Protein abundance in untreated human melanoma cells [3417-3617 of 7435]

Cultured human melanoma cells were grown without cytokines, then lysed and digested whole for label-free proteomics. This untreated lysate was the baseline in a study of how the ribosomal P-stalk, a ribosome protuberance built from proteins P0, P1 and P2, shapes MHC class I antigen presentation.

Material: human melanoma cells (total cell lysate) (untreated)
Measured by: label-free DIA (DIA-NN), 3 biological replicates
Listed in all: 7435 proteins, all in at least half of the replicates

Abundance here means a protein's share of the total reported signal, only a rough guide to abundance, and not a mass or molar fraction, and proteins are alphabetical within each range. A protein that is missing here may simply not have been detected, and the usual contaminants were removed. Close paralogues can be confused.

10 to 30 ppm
ACOT1 (Acyl-coenzyme A thioesterase 1)
ACP6 (Lysophosphatidic acid phosphatase type 6)
AFTPH (Aftiphilin)
AKAP17A (A-kinase anchor protein 17A)
ALDH4A1 (Delta-1-pyrroline-5-carboxylate dehydrogenase, mitochondrial)
ANAPC5 (Anaphase-promoting complex subunit 5)
ANLN (Anillin)
AP1S1 (AP-1 complex subunit sigma-1A)
AP4M1 (AP-4 complex subunit mu-1)
APTX (Aprataxin)
ARAF (Serine/threonine-protein kinase A-Raf)
ARB2A (Cotranscriptional regulator ARB2A)
ATG5 (Autophagy protein 5)
ATP4A (Potassium-transporting ATPase alpha chain 1)
ATP5F1EP2 (ATP synthase subunit epsilon-like protein, mitochondrial)
B2M (Beta-2-microglobulin)
B4GALNT3 (Beta-1,4-N-acetylgalactosaminyltransferase 3)
BACC1 (BPTF-associated chromatin complex component 1)
BCL10 (B-cell lymphoma/leukemia 10)
BLOC1S3 (Biogenesis of lysosome-related organelles complex 1 subunit 3)
BOD1L1 (Biorientation of chromosomes in cell division protein 1-like 1)
BPGM (Bisphosphoglycerate mutase)
BPTF (Nucleosome-remodeling factor subunit BPTF)
BRAF (Serine/threonine-protein kinase B-raf)
C1D (Nuclear nucleic acid-binding protein C1D)
C1orf52 (UPF0690 protein C1orf52)
CASK (Peripheral plasma membrane protein CASK)
CDK5RAP3 (CDK5 regulatory subunit-associated protein 3)
CHD3 (Chromodomain-helicase-DNA-binding protein 3)
CIC (Protein capicua homolog)
COMMD10 (COMM domain-containing protein 10)
COMMD6 (COMM domain-containing protein 6)
CRLF3 (Cytokine receptor-like factor 3)
CSNK1D/CSNK1E (Casein kinase I isoform delta)
CSTF2T (Cleavage stimulation factor subunit 2 tau variant)
CUX1 (Homeobox protein cut-like 1)
DCBLD2 (Discoidin, CUB and LCCL domain-containing protein 2)
DDI1 (Protein DDI1 homolog 1)
DDX24 (ATP-dependent RNA helicase DDX24)
DDX56 (Probable ATP-dependent RNA helicase DDX56)
DERL1 (Derlin-1)
DIDO1 (Death-inducer obliterator 1)
DMXL1 (DmX-like protein 1)
ECM1 (Extracellular matrix protein 1)
EED (Polycomb protein EED)
EHMT1 (Histone-lysine N-methyltransferase EHMT1)
ELMO2 (Engulfment and cell motility protein 2)
ELMOD2 (ELMO domain-containing protein 2)
EMC1 (ER membrane protein complex subunit 1)
EP400 (E1A-binding protein p400)
EPHA2 (Ephrin type-A receptor 2)
EPHX2 (Bifunctional epoxide hydrolase 2)
ERCC1 (DNA excision repair protein ERCC-1)
ERH (Enhancer of rudimentary homolog)
ETV5 (ETS translocation variant 5)
ETV6 (Transcription factor ETV6)
FADD (FAS-associated death domain protein)
FAM118B (Protein FAM118B)
FAM120B (Constitutive coactivator of peroxisome proliferator-activated receptor gamma)
FASTKD2 (FAST kinase domain-containing protein 2, mitochondrial)
FBXL12 (F-box/LRR-repeat protein 12)
FNBP4 (Formin-binding protein 4)
FOCAD (Focadhesin)
FRMD6 (FERM domain-containing protein 6)
GEMIN6 (Gem-associated protein 6)
GGPS1 (Geranylgeranyl pyrophosphate synthase)
GLRX5 (Glutaredoxin-related protein 5, mitochondrial)
GLTP (Glycolipid transfer protein)
GNPDA2 (Glucosamine-6-phosphate deaminase 2)
GPATCH11 (G patch domain-containing protein 11)
GTF2E1 (General transcription factor IIE subunit 1)
GTF2H1 (General transcription factor IIH subunit 1)
H1-10 (Histone H1.10)
HIF1AN (Hypoxia-inducible factor 1-alpha inhibitor)
HLA-DPB1 (HLA class II histocompatibility antigen, DP beta 1 chain)
HLA-H/HLA-A (Putative HLA class I histocompatibility antigen, alpha chain H)
HLCS (Biotin--protein ligase)
HMGCL (Hydroxymethylglutaryl-CoA lyase, mitochondrial)
HPS5 (BLOC-2 complex member HPS5)
HSBP1 (Heat shock factor-binding protein 1)
IKBKG (NF-kappa-B essential modulator)
IRF4 (Interferon regulatory factor 4)
ITGB5 (Integrin beta-5)
ITM2B (Integral membrane protein 2B)
IVNS1ABP (Influenza virus NS1A-binding protein)
KIAA1143 (Uncharacterized protein KIAA1143)
KIF15 (Kinesin-like protein KIF15)
KIRREL1 (Kin of IRRE-like protein 1)
KLHDC10 (Kelch domain-containing protein 10)
LAMA2 (Laminin subunit alpha-2)
LEMD3 (Inner nuclear membrane protein Man1)
LGALS8 (Galectin-8)
LIMCH1 (LIM and calponin homology domains-containing protein 1)
LMCD1 (LIM and cysteine-rich domains protein 1)
LRP1 (Prolow-density lipoprotein receptor-related protein 1)
LUZP1 (Leucine zipper protein 1)
MAGT1 (Dolichyl-diphosphooligosaccharide--protein glycosyltransferase subunit MAGT1)
MCOLN3 (Mucolipin-3)
MED14 (Mediator of RNA polymerase II transcription subunit 14)
MED25 (Mediator of RNA polymerase II transcription subunit 25)
MICALL1 (MICAL-like protein 1)
MMP3 (Stromelysin-1)
MORF4L1 (Mortality factor 4-like protein 1)
MPZL1 (Myelin protein zero-like protein 1)
MRPL10 (Large ribosomal subunit protein uL10m)
MRPL19 (Large ribosomal subunit protein bL19m)
MT2A (Metallothionein-2)
MTA1 (Metastasis-associated protein MTA1)
MTA3 (Metastasis-associated protein MTA3)
MTMR14 (Phosphatidylinositol-3,5-bisphosphate 3-phosphatase MTMR14)
NDOR1 (NADPH-dependent diflavin oxidoreductase 1)
NDUFAF3 (NADH dehydrogenase [ubiquinone] 1 alpha subcomplex assembly factor 3)
NFKB2 (Nuclear factor NF-kappa-B p100 subunit)
NME7 (Nucleoside diphosphate kinase homolog 7)
NMI (N-myc-interactor)
NT5C3B (7-methylguanosine phosphate-specific 5'-nucleotidase)
ORC2 (Origin recognition complex subunit 2)
OSBPL8 (Oxysterol-binding protein-related protein 8)
OSTM1 (Osteopetrosis-associated transmembrane protein 1)
P2RX4 (P2X purinoceptor 4)
PAF1 (RNA polymerase II-associated factor 1 homolog)
PAWR (PRKC apoptosis WT1 regulator protein)
PDLIM1 (PDZ and LIM domain protein 1)
PDLIM2 (PDZ and LIM domain protein 2)
PGPEP1 (Pyroglutamyl-peptidase 1)
PHAF1 (Phagosome assembly factor 1)
PI4K2A (Phosphatidylinositol 4-kinase type 2-alpha)
PIK3R1 (Phosphatidylinositol 3-kinase regulatory subunit alpha)
POLR3G (DNA-directed RNA polymerase III subunit RPC7)
PPIF (Peptidyl-prolyl cis-trans isomerase F, mitochondrial)
PPIL4 (Peptidyl-prolyl cis-trans isomerase-like 4)
PPP1R12C (Protein phosphatase 1 regulatory subunit 12C)
PPP1R3D (Protein phosphatase 1 regulatory subunit 3D)
PPP2R5C (Serine/threonine-protein phosphatase 2A 56 kDa regulatory subunit gamma isoform)
PPP3R1 (Calcineurin subunit B type 1)
PRKACB (cAMP-dependent protein kinase catalytic subunit beta)
PRKD1 (Serine/threonine-protein kinase D1)
PRP4K (Serine/threonine-protein kinase PRP4 homolog)
PTPRS (Receptor-type tyrosine-protein phosphatase S)
PXK (PX domain-containing protein kinase-like protein)
PYCR2 (Pyrroline-5-carboxylate reductase 2)
Q6ZSR9 (Uncharacterized protein FLJ45252)
QPCT (Glutaminyl-peptide cyclotransferase)
QRICH1 (Transcriptional regulator QRICH1)
RAB8B (Ras-related protein Rab-8B)
RALY (RNA-binding protein Raly)
RAP2C (Ras-related protein Rap-2c)
RBM41 (RNA-binding protein 41)
RBMS1 (RNA-binding motif, single-stranded-interacting protein 1)
RETREG3 (Reticulophagy regulator 3)
RICTOR (Rapamycin-insensitive companion of mTOR)
RIF1 (Telomere-associated protein RIF1)
RILPL1 (RILP-like protein 1)
RNF181 (E3 ubiquitin-protein ligase RNF181)
RPRD2 (Regulation of nuclear pre-mRNA domain-containing protein 2)
RRAGA (Ras-related GTP-binding protein A)
RTF1 (RNA polymerase-associated protein RTF1 homolog)
SCRN3 (Secernin-3)
SETD3 (Actin-histidine N-methyltransferase)
SETX (Probable helicase senataxin)
SGTB (Small glutamine-rich tetratricopeptide repeat-containing protein beta)
SH2D4A (SH2 domain-containing protein 4A)
SHOC2 (Leucine-rich repeat protein SHOC-2)
SLC25A13 (Electrogenic aspartate/glutamate antiporter SLC25A13, mitochondrial)
SLC52A2 (Solute carrier family 52, riboflavin transporter, member 2)
SLC5A3 (Sodium/myo-inositol cotransporter)
SMG7 (Nonsense-mediated mRNA decay factor SMG7)
SNX11 (Sorting nexin-11)
SNX8 (Sorting nexin-8)
SPAST (Spastin)
SPECC1L (Cytospin-A)
SRC (Proto-oncogene tyrosine-protein kinase Src)
SREK1 (Splicing regulatory glutamine/lysine-rich protein 1)
SRXN1 (Sulfiredoxin-1)
ST3GAL4 (CMP-N-acetylneuraminate-beta-galactosamide-alpha-2,3-sialyltransferase 4)
STAM (Signal transducing adapter molecule 1)
STXBP6 (Syntaxin-binding protein 6)
TAF6L (TAF6-like RNA polymerase II p300/CBP-associated factor-associated factor 65 kDa subunit 6L)
TAF7 (Transcription initiation factor TFIID subunit 7)
TARS2 (Threonine--tRNA ligase, mitochondrial)
TDRD7 (Tudor domain-containing protein 7)
TMEM30A (Cell cycle control protein 50A)
TMEM62 (Transmembrane protein 62)
TNIK (TRAF2 and NCK-interacting protein kinase)
TRA2B (Transformer-2 protein homolog beta)
TSPAN6 (Tetraspanin-6)
TTC21B (Tetratricopeptide repeat protein 21B)
TUT1 (Speckle targeted PIP5K1A-regulated poly(A) polymerase)
UBR3 (E3 ubiquitin-protein ligase UBR3)
VAMP3 (Vesicle-associated membrane protein 3)
VDAC3 (Non-selective voltage-gated ion channel VDAC3)
VPS28 (Vacuolar protein sorting-associated protein 28 homolog)
VPS37C (Vacuolar protein sorting-associated protein 37C)
VWA8 (von Willebrand factor A domain-containing protein 8)
WASHC2A/WASHC2C (WASH complex subunit 2A)
WDR18 (WD repeat-containing protein 18)
WDR3 (WD repeat-containing protein 3)
WDR36 (WD repeat-containing protein 36)
ZCCHC8 (Zinc finger CCHC domain-containing protein 8)
ZEB2 (Zinc finger E-box-binding homeobox 2)
ZNF148 (Zinc finger protein 148)